Title: Polar metabolites in plasma of female NOD/SCID mice on a folate-replete diet

Female immunodeficient NOD/SCID mice were put on a defined folate-replete diet at five weeks of age, and blood was taken from the cheek each week for six weeks. Plasma from the mice in the group was pooled for each week and analysed by hydrophilic-interaction LC-MS. Folate (vitamin B9) carries one-carbon units for nucleotide synthesis and for regenerating methionine, the source of the methyl donor S-adenosylmethionine. This diet is the control for a matched folate-deficient diet.

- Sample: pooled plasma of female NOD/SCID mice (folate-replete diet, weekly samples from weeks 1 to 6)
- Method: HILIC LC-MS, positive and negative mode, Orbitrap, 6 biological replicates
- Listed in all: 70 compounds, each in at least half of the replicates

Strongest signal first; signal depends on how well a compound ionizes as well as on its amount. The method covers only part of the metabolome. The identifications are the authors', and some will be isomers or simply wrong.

Rank,Molecule
1,Proline
2,Glutamine
3,Histidine
4,Glycerophosphocholine
5,Arginine
6,Urocanic acid
7,Valine
8,Citric acid
9,Leucine
10,Methionine
11,Lysine
12,Tyrosine
13,Isoleucine
14,Creatinine
15,Threonine
16,CAR 4:0
17,Alanine
18,Uric acid
19,CAR 3:0
20,Pantothenic acid
21,Phenylalanine
22,3-Methyl-2-oxovaleric acid
23,2-Oxoglutaric acid
24,ADMA
25,Phosphocholine
26,Inosine
27,Glutamic acid
28,Serine
29,CAR 5:0
30,Cystine
31,2-Hydroxyglutaric acid
32,Cytosine
33,cis-Aconitic acid
34,Glucose
35,2-Oxoisovaleric acid
36,Aspartic acid
37,N-Acetylphenylalanine
38,3-Hydroxyisobutyric acid
39,4-Hydroxyphenylpyruvic acid
40,Allantoin
41,Fumaric acid
42,Deoxycholic acid
43,Cytidine
44,Phosphocreatine
45,Homocitrulline
46,Indolelactic acid
47,Succinic acid
48,S-Adenosylmethionine
49,Guanine
50,Carnosine
51,Glycine
52,Glutathione disulfide
53,Orotic acid
54,N-Acetylmethionine
55,Argininosuccinic acid
56,Uridine
57,Hypotaurine
58,Glycerol 3-phosphate
59,3-Phosphoglyceric acid
60,3-Ureidopropionic acid
61,Adenine
62,Quinolinic acid
63,Biotin
64,N-Acetylornithine
65,S-Adenosylhomocysteine
66,N-Acetylaspartic acid
67,Thymidine
68,Phosphoenolpyruvic acid
69,Ureidosuccinic acid
70,Sedoheptulose 7-phosphate

Free amino acids, mainly proline, glutamine, histidine and arginine, lead the list together with glycerophosphocholine, urocanic acid and citrate. The one-carbon metabolites S-adenosylmethionine and S-adenosylhomocysteine are detected only at low signal. The six replicates are weekly pools of plasma from the same three or four mice, not independent animals.